Serine/threonine-protein kinase 4 (STK4), Bos taurus

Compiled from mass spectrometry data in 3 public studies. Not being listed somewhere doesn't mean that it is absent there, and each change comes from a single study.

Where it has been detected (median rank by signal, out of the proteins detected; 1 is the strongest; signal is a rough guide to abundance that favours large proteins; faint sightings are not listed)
  milk somatic cells; #1000 of 1500 (1 study)
  arcuate nucleus; #2200 of 4300 (1 study)
  testis; #2700 of 4400 (1 study)